## Whole-cell proteome of wild-type Saccharomyces cerevisiae at 24 hours of growth (rows 1–295 of 1774)

Wild-type baker's yeast was grown in synthetic medium for 24 hours, the point at which cultures begin to enter stationary phase. Whole cells were lysed and their proteins measured by label-free mass spectrometry. The strain serves as the reference for a Cdc48 mutant in which cysteine 115 is replaced by serine.

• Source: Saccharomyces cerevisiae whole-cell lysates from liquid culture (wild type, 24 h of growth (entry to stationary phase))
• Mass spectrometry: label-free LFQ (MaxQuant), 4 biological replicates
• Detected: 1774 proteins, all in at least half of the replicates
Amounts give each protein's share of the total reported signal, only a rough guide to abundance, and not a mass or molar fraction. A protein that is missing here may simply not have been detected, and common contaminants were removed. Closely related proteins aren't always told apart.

symbol	accession	protein	share (%)
PGK1	P00560	Phosphoglycerate kinase	4.9
TDH3	P00359	Glyceraldehyde-3-phosphate dehydrogenase 3	4.7
ENO2	P00925	Enolase 2	4.7
CDC19	P00549	Pyruvate kinase 1	3.5
PDC1	P06169	Pyruvate decarboxylase isozyme 1	3.3
TEF1	P02994	Elongation factor 1-alpha	2.4
ENO1	P00924	Enolase 1	1.9
GPM1	P00950	Phosphoglycerate mutase 1	1.8
TPI1	P00942	Triosephosphate isomerase	1.7
TDH1	P00360	Glyceraldehyde-3-phosphate dehydrogenase 1	1.6
SSA1	P10591	Heat shock protein SSA1	1.6
FBA1	P14540	Fructose-bisphosphate aldolase	1.3
HSP26	P15992	Heat shock protein 26	1.1
PGI1	P12709	Glucose-6-phosphate isomerase	1.1
MET6	P05694	5-methyltetrahydropteroyltriglutamate--homocysteine methyltransferase	0.89
POR1	P04840	Non-selective voltage-gated ion channel 1	0.87
EFT1	P32324	Elongation factor 2	0.87
SSB2	P40150	Ribosome-associated molecular chaperone SSB2	0.82
RPL8B	P29453	Large ribosomal subunit protein eL8B	0.81
ADH1	P00330	Alcohol dehydrogenase 1	0.8
RPL12B/RPL12A	P0CX54	Large ribosomal subunit protein uL11B	0.7
RPS13	P05756	Small ribosomal subunit protein uS15	0.7
TY1B-PL/TY1B-LR2/TY1B-ER1/…	Q12414	Transposon Ty1-PL Gag-Pol polyprotein	0.66
RPL26A	P05743	Large ribosomal subunit protein uL24A	0.64
HSC82	P15108	ATP-dependent molecular chaperone HSC82	0.63
VMA1	P17255	V-type proton ATPase catalytic subunit A	0.56
SSC1	P0CS90	Import motor subunit, mitochondrial	0.55
RPL1B/RPL1A	P0CX44	Large ribosomal subunit protein uL1B	0.53
GPP1	P41277	Glycerol-1-phosphate phosphohydrolase 1	0.51
PMA1	P05030	Plasma membrane ATPase 1	0.51
RPL4A	P10664	Large ribosomal subunit protein uL4A	0.51
HSP150	P32478	Cell wall mannoprotein HSP150	0.5
ALD6	P54115	Magnesium-activated aldehyde dehydrogenase, cytosolic	0.5
RPL16B	P26785	Large ribosomal subunit protein uL13B	0.49
RPL7A	P05737	Large ribosomal subunit protein uL30A	0.49
ACT1	P60010	Actin	0.47
ALD4	P46367	Potassium-activated aldehyde dehydrogenase, mitochondrial	0.47
RPS6B/RPS6A	P0CX38	Small ribosomal subunit protein eS6B	0.46
ADH4	P10127	Alcohol dehydrogenase 4	0.46
RPL21A	Q02753	Large ribosomal subunit protein eL21A	0.45
SHM2	P37291	Serine hydroxymethyltransferase, cytosolic	0.45
HXK1	P04806	Hexokinase-1	0.44
GND1	P38720	6-phosphogluconate dehydrogenase, decarboxylating 1	0.44
INO1	P11986	Inositol-3-phosphate synthase	0.44
FAS2	P19097	Fatty acid synthase subunit alpha	0.44
OYE2	Q03558	NADPH dehydrogenase 2	0.43
RPL28	P02406	Large ribosomal subunit protein uL15	0.43
SAH1	P39954	Adenosylhomocysteinase	0.42
CYS4	P32582	Cystathionine beta-synthase	0.41
FAS1	P07149	Fatty acid synthase subunit beta	0.4
ATP1	P07251	ATP synthase subunit alpha, mitochondrial	0.38
RPL13B	P40212	Large ribosomal subunit protein eL13B	0.38
SOD1	P00445	Superoxide dismutase [Cu-Zn]	0.37
RPS15	Q01855	Small ribosomal subunit protein uS19	0.37
SAM2	P19358	S-adenosylmethionine synthase 2	0.36
TIF1	P10081	ATP-dependent RNA helicase eIF4A	0.36
HSP104	P31539	Heat shock protein 104	0.36
PGM2	P37012	Phosphoglucomutase 2	0.35
YPR127W	Q06494	Putative pyridoxal reductase	0.35
RPL3	P14126	Large ribosomal subunit protein uL3	0.35
HTA2/HTA1	P04912	Histone H2A.2	0.35
RPS24B/RPS24A	P0CX32	Small ribosomal subunit protein eS24B	0.33
SSE1	P32589	Heat shock protein homolog SSE1	0.32
ATP2	P00830	ATP synthase subunit beta, mitochondrial	0.31
OLA1	P38219	Obg-like ATPase 1	0.31
RPL23B/RPL23A	P0CX42	Large ribosomal subunit protein uL14B	0.3
VMA2	P16140	V-type proton ATPase subunit B	0.3
HXK2	P04807	Hexokinase-2	0.29
HSP60	P19882	Heat shock protein 60, mitochondrial	0.29
LPD1	P09624	Dihydrolipoyl dehydrogenase, mitochondrial	0.29
GLK1	P17709	Glucokinase-1	0.29
MDH1	P17505	Malate dehydrogenase, mitochondrial	0.29
RPS5	P26783	Small ribosomal subunit protein uS7	0.29
UGP1	P32861	UTP--glucose-1-phosphate uridylyltransferase	0.29
YEF3	P16521	Elongation factor 3A	0.28
RPS2	P25443	Small ribosomal subunit protein uS5	0.28
RPL36B	O14455	Large ribosomal subunit protein eL36B	0.28
RPL14A	P36105	Large ribosomal subunit protein eL14A	0.28
MRH1	Q12117	Protein MRH1	0.27
CDC48	P25694	Cell division control protein 48	0.26
RPS0A/RPS0B	P32905	Small ribosomal subunit protein uS2A	0.26
RPL19B/RPL19A	P0CX83	Large ribosomal subunit protein eL19	0.25
GPH1	P06738	Glycogen phosphorylase	0.25
YDL124W	Q07551	NADPH-dependent alpha-keto amide reductase	0.24
LEU2	P04173	3-isopropylmalate dehydrogenase	0.24
AHP1	P38013	Peroxiredoxin AHP1	0.24
PET9	P18239	ADP,ATP carrier protein 2	0.23
RPL17B	P46990	Large ribosomal subunit protein uL22B	0.23
RTN1	Q04947	Reticulon-like protein 1	0.23
HIS4	P00815	Histidine biosynthesis trifunctional protein	0.22
TAL1	P15019	Transaldolase	0.21
LAT1	P12695	Dihydrolipoyllysine-residue acetyltransferase component of pyruvate dehydrogenase complex, mitochondrial	0.21
RPP0	P05317	Large ribosomal subunit protein uL10	0.21
HTB2	P02294	Histone H2B.2	0.2
RPS17B/RPS17A	P14127	Small ribosomal subunit protein eS17B	0.2
PAB1	P04147	Polyadenylate-binding protein, cytoplasmic and nuclear	0.2
RPL33A	P05744	Large ribosomal subunit protein eL33A	0.2
ERG10	P41338	Acetyl-CoA acetyltransferase	0.19
KAR2	P16474	Endoplasmic reticulum chaperone BiP	0.19
ACC1	Q00955	Acetyl-CoA carboxylase	0.18
COR1	P07256	Cytochrome b-c1 complex subunit 1, mitochondrial	0.18
PRB1	P09232	Cerevisin	0.18
RPS22B/RPS22A	Q3E7Y3	Small ribosomal subunit protein uS8B	0.18
RNR4	P49723	Ribonucleoside-diphosphate reductase small chain 2	0.17
YGP1	P38616	Protein YGP1	0.17
CPR1	P14832	Peptidyl-prolyl cis-trans isomerase	0.16
RPS7B	P48164	Small ribosomal subunit protein eS7B	0.16
RPL15A	P05748	Large ribosomal subunit protein eL15A	0.16
TKL1	P23254	Transketolase 1	0.16
GSP1/GSP2	P32835	GTP-binding nuclear protein GSP1/CNR1	0.16
RPS9B	P05755	Small ribosomal subunit protein uS4B	0.16
RPL18B/RPL18A	P0CX50	Large ribosomal subunit protein eL18B	0.16
APE1	P14904	Vacuolar aminopeptidase 1	0.16
TSL1	P38427	Trehalose synthase complex regulatory subunit TSL1	0.16
WTM1	Q12363	Transcriptional modulator WTM1	0.16
PFK2	P16862	ATP-dependent 6-phosphofructokinase subunit beta	0.16
TEF4	P36008	Elongation factor 1-gamma 2	0.16
SGT2	Q12118	Small glutamine-rich tetratricopeptide repeat-containing protein 2	0.16
FAA1	P30624	Long-chain-fatty-acid--CoA ligase 1	0.16
SCP160	P06105	Protein SCP160	0.16
AAT2	P23542	Aspartate aminotransferase, cytoplasmic	0.16
SSZ1	P38788	Ribosome-associated complex subunit SSZ1	0.15
CIT1	P00890	Citrate synthase, mitochondrial	0.15
RPS3	P05750	Small ribosomal subunit protein uS3	0.15
EFB1	P32471	Elongation factor 1-beta	0.15
PSA1	P41940	Mannose-1-phosphate guanyltransferase	0.15
RPS11B/RPS11A	P0CX48	Small ribosomal subunit protein uS17B	0.15
URA2	P07259	Multifunctional protein URA2	0.15
ZPS1	Q12512	Protein ZPS1	0.15
MMF1	P40185	Protein MMF1, mitochondrial	0.15
RPL25	P04456	Large ribosomal subunit protein uL23	0.14
LSC1	P53598	Succinate--CoA ligase [ADP-forming] subunit alpha, mitochondrial	0.14
BMH1	P29311	Protein BMH1	0.14
FRS1	P15624	Phenylalanine--tRNA ligase beta subunit	0.14
DPM1	P14020	Dolichol-phosphate mannosyltransferase	0.13
RPL11B/RPL11A	Q3E757	Large ribosomal subunit protein uL5B	0.13
ARO8	P53090	Aromatic/aminoadipate aminotransferase 1	0.13
RPS4B/RPS4A	P0CX36	Small ribosomal subunit protein eS4B	0.13
BGL2	P15703	Glucan 1,3-beta-glucosidase	0.13
VMA4	P22203	V-type proton ATPase subunit E	0.12
DPS1	P04802	Aspartate--tRNA ligase, cytoplasmic	0.12
YMR315W	Q04869	Uncharacterized protein YMR315W	0.12
SBA1	P28707	Co-chaperone protein SBA1	0.12
THI4	P32318	Thiamine thiazole synthase	0.12
GRS1	P38088	Glycine--tRNA ligase 1, mitochondrial	0.12
GVP36	P40531	Protein GVP36	0.12
RPS19B	P07281	Small ribosomal subunit protein eS19B	0.12
TSA1	P34760	Peroxiredoxin TSA1	0.12
RPL2B/RPL2A	P0CX46	Large ribosomal subunit protein uL2B	0.12
ABP1	P15891	Actin-binding protein	0.11
ARO1	P08566	Pentafunctional AROM polypeptide	0.11
PFK1	P16861	ATP-dependent 6-phosphofructokinase subunit alpha	0.11
TRP5	P00931	Tryptophan synthase	0.11
PIL1	P53252	Sphingolipid long chain base-responsive protein PIL1	0.11
SSA2	P10592	Heat shock protein SSA2	0.11
SAC6	P32599	Fimbrin	0.11
RPL35B/RPL35A	P0CX85	Large ribosomal subunit protein uL29B	0.11
PDA1	P16387	Pyruvate dehydrogenase E1 component subunit alpha, mitochondrial	0.11
MBF1	O14467	Multiprotein-bridging factor 1	0.11
UBA1	P22515	Ubiquitin-activating enzyme E1 1	0.11
HCR1	Q05775	Eukaryotic translation initiation factor 3 subunit J	0.11
GUS1	P46655	Glutamate--tRNA ligase, cytoplasmic	0.11
RPS18B/RPS18A	P0CX56	Small ribosomal subunit protein uS13B	0.11
NTF2	P33331	Nuclear transport factor 2	0.11
GDH1	P07262	NADP-specific glutamate dehydrogenase 1	0.1
RPL20B/RPL20A	P0CX24	Large ribosomal subunit protein eL20B	0.1
ILV5	P06168	Ketol-acid reductoisomerase, mitochondrial	0.1
HOM6	P31116	Homoserine dehydrogenase	0.1
ADK1	P07170	Adenylate kinase	0.1
SHM1	P37292	Serine hydroxymethyltransferase, mitochondrial	0.1
IPP1	P00817	Inorganic pyrophosphatase	0.099
SOD2	P00447	Superoxide dismutase [Mn], mitochondrial	0.099
DLD3	P39976	D-2-hydroxyglutarate--pyruvate transhydrogenase DLD3	0.098
ATP7	P30902	ATP synthase subunit d, mitochondrial	0.098
HXT6	P39003	High-affinity hexose transporter HXT6	0.097
HSP82	P02829	ATP-dependent molecular chaperone HSP82	0.095
ARC1	P46672	tRNA-aminoacylation cofactor ARC1	0.095
GAS1	P22146	1,3-beta-glucanosyltransferase GAS1	0.095
YHB1	P39676	Flavohemoprotein	0.095
TRX2	P22803	Thioredoxin-2	0.094
MIR1	P23641	Mitochondrial phosphate carrier protein	0.093
DED1	P06634	ATP-dependent RNA helicase DED1	0.093
CAM1	P29547	Elongation factor 1-gamma 1	0.093
RPL43B/RPL43A	P0CX26	Large ribosomal subunit protein eL43B	0.092
RPL27A/RPL27B	P0C2H6	Large ribosomal subunit protein eL27A	0.092
GSY2	P27472	Glycogen [starch] synthase isoform 2	0.091
KGD2	P19262	Dihydrolipoyllysine-residue succinyltransferase component of 2-oxoglutarate dehydrogenase complex, mitochondrial	0.091
BAT1	P38891	Branched-chain-amino-acid aminotransferase, mitochondrial	0.091
RPS12	P48589	Small ribosomal subunit protein eS12	0.089
ADE3	P07245	C-1-tetrahydrofolate synthase, cytoplasmic	0.089
ATP3	P38077	ATP synthase subunit gamma, mitochondrial	0.088
VPS1	P21576	Vacuolar protein sorting-associated protein 1	0.087
RPL24A	P04449	Large ribosomal subunit protein eL24A	0.086
RPS14B/RPS14A	P39516	Small ribosomal subunit protein uS11B	0.086
TPS2	P31688	Trehalose-phosphatase	0.086
ATP4	P05626	ATP synthase subunit 4, mitochondrial	0.086
CCP1	P00431	Cytochrome c peroxidase, mitochondrial	0.085
ADE16	P54113	Bifunctional purine biosynthesis protein ADE16	0.085
GRE3	P38715	NADPH-dependent aldose reductase GRE3	0.085
QCR2	P07257	Cytochrome b-c1 complex subunit 2, mitochondrial	0.085
DAK1	P54838	Dihydroxyacetone kinase 1	0.083
ARG7	Q04728	Arginine biosynthesis bifunctional protein ArgJ, mitochondrial	0.083
ZUO1	P32527	Zuotin	0.082
RPL10	P41805	Large ribosomal subunit protein uL16	0.082
RPS1A	P33442	Small ribosomal subunit protein eS1A	0.082
RPL8A	P17076	Large ribosomal subunit protein eL8A	0.082
RPS1B	P23248	Small ribosomal subunit protein eS1B	0.082
EHT1	P38295	Medium-chain fatty acid ethyl ester synthase/esterase 2	0.081
YNL208W	P40159	Uncharacterized protein YNL208W	0.081
ILV3	P39522	Dihydroxy-acid dehydratase, mitochondrial	0.081
RPS16B/RPS16A	P0CX52	Small ribosomal subunit protein uS9B	0.078
SER3	P40054	D-3-phosphoglycerate dehydrogenase 1	0.078
PUP2	P32379	Proteasome subunit alpha type-5	0.077
YNK1	P36010	Nucleoside diphosphate kinase	0.077
ASC1	P38011	Small ribosomal subunit protein RACK1	0.077
ALA1	P40825	Alanine--tRNA ligase, mitochondrial	0.077
PDI1	P17967	Protein disulfide-isomerase	0.076
EMI2	Q04409	Putative glucokinase-2	0.074
ADO1	P47143	Adenosine kinase	0.074
RNR2	P09938	Ribonucleoside-diphosphate reductase small chain 1	0.073
ERG20	P08524	Farnesyl pyrophosphate synthase	0.072
RPL31B	P0C2H9	Large ribosomal subunit protein eL31B	0.072
CDC60	P26637	Leucine--tRNA ligase, cytoplasmic	0.071
RPL6B	P05739	Large ribosomal subunit protein eL6B	0.071
GPD1	Q00055	Glycerol-3-phosphate dehydrogenase [NAD(+)] 1	0.07
ASP1	P38986	L-asparaginase 1	0.07
RPS20	P38701	Small ribosomal subunit protein uS10	0.069
VAC8	P39968	Vacuolar protein 8	0.069
RPN2	P32565	26S proteasome regulatory subunit RPN2	0.068
ARG5,6	Q01217	Protein ARG5,6, mitochondrial	0.068
EGD2	P38879	Nascent polypeptide-associated complex subunit alpha	0.068
ACH1	P32316	Acetyl-CoA hydrolase	0.068
GFA1	P14742	Glutamine--fructose-6-phosphate aminotransferase [isomerizing]	0.068
TPS1	Q00764	Alpha,alpha-trehalose-phosphate synthase [UDP-forming] 56 kDa subunit	0.067
FPR1	P20081	FK506-binding protein 1	0.066
STI1	P15705	Heat shock protein STI1	0.066
SUB2	Q07478	ATP-dependent RNA helicase SUB2	0.065
LEU4	P06208	2-isopropylmalate synthase	0.064
LYS12	P40495	Homoisocitrate dehydrogenase, mitochondrial	0.064
MDH3	P32419	Malate dehydrogenase, peroxisomal	0.063
GCY1	P14065	Glycerol 2-dehydrogenase (NADP(+))	0.063
YNL134C	P53912	Uncharacterized protein YNL134C	0.063
KES1	P35844	Oxysterol-binding protein homolog 4	0.062
MCR1	P36060	NADH-cytochrome b5 reductase 2	0.062
ACO1	P19414	Aconitate hydratase, mitochondrial	0.061
GLR1	P41921	Glutathione reductase	0.061
SEC53	P07283	Phosphomannomutase	0.061
CTT1	P06115	Catalase T	0.061
ALD3	P54114	Aldehyde dehydrogenase [NAD(P)+] 2	0.061
HSP31	Q04432	Glutathione-independent glyoxalase HSP31	0.06
LEU1	P07264	3-isopropylmalate dehydratase	0.059
YMR099C	Q03161	Glucose-6-phosphate 1-epimerase	0.059
HSP42	Q12329	Heat shock protein 42	0.059
SUP45	P12385	Eukaryotic peptide chain release factor subunit 1	0.059
TMA19	P35691	Translationally-controlled tumor protein homolog	0.059
FRD1	P32614	Fumarate reductase 1	0.058
DUG1	P43616	Cys-Gly metallodipeptidase DUG1	0.058
ILV2	P07342	Acetolactate synthase catalytic subunit, mitochondrial	0.058
STM1	P39015	Suppressor protein STM1	0.057
RPS8B/RPS8A	P0CX40	Small ribosomal subunit protein eS8B	0.057
APE2	P32454	Aminopeptidase 2, mitochondrial	0.057
GDB1	Q06625	Glycogen debranching enzyme	0.056
NHP2	P32495	H/ACA ribonucleoprotein complex subunit NHP2	0.056
LSP1	Q12230	Sphingolipid long chain base-responsive protein LSP1	0.056
PHO5	P00635	Repressible acid phosphatase	0.056
LYS21	Q12122	Homocitrate synthase, mitochondrial	0.056
CHC1	P22137	Clathrin heavy chain	0.055
GND2	P53319	6-phosphogluconate dehydrogenase, decarboxylating 2	0.055
FPR3	P38911	Peptidyl-prolyl cis-trans isomerase	0.055
VMA13	P41807	V-type proton ATPase subunit H	0.055
ADE6	P38972	Phosphoribosylformylglycinamidine synthase	0.055
SSE2	P32590	Heat shock protein homolog SSE2	0.055
IDH2	P28241	Isocitrate dehydrogenase [NAD] subunit 2, mitochondrial	0.055
ADE13	Q05911	Adenylosuccinate lyase	0.054
CAR2	P07991	Ornithine aminotransferase	0.054
CCT8	P47079	T-complex protein 1 subunit theta	0.054
RPL38	P49167	Large ribosomal subunit protein eL38	0.054
NOP2	P40991	25S rRNA (cytosine(2870)-C(5))-methyltransferase	0.054
VMA8	P32610	V-type proton ATPase subunit D	0.054
ILV1	P00927	Threonine dehydratase, mitochondrial	0.053
YMR090W	Q04304	UPF0659 protein YMR090W	0.053
TUB2	P02557	Tubulin beta chain	0.053
ECM33	P38248	Cell wall protein ECM33	0.052
HFD1	Q04458	Fatty aldehyde dehydrogenase HFD1	0.052
SIS1	P25294	Protein SIS1	0.052
CYS3	P31373	Cystathionine gamma-lyase	0.052
RPL9A	P05738	Large ribosomal subunit protein uL6A	0.051
YSA1	Q01976	ADP-ribose pyrophosphatase	0.05
THS1	P04801	Threonine--tRNA ligase, cytoplasmic	0.05
RPS26A	P39938	Small ribosomal subunit protein eS26A	0.05
FUM1	P08417	Fumarate hydratase, mitochondrial	0.049
YNR034W-A	Q3E841	Uncharacterized protein YNR034W-A	0.049
QCR7	P00128	Cytochrome b-c1 complex subunit 7, mitochondrial	0.049
ATP20	Q12233	ATP synthase subunit g, mitochondrial	0.049
CPA2	P03965	Carbamoyl phosphate synthase arginine-specific large chain	0.048

Values are each protein's share of the total measured signal, not absolute amounts. Glycolytic and fermentative enzymes lead the list (PGK1, TDH3, ENO2, CDC19, PDC1), followed by translation factors, ribosomal proteins and Hsp70 chaperones. The small heat shock protein HSP26 ranks unusually high, in line with cells approaching stationary phase. The Ty1 Gag-Pol entry comes from the yeast's own retrotransposons.